## Nitrososphaera viennensis tfb3 (Transcription initiation factor IIB) [A0A060HQM4]

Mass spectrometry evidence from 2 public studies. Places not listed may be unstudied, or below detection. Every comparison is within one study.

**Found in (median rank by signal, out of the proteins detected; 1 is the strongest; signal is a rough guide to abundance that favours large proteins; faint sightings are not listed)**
cultured cells: no. 690 of 1200 (1 study)

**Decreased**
Nitrososphaera viennensis strain EN76 cultures; 0.1 mM vs 2 mM inorganic carbon, with catalase: 2.2× (n=9)
Nitrososphaera viennensis strain EN76 cultures; 0 mM vs 0.25 mM inorganic carbon, with pyruvate: 1.9× (n=5)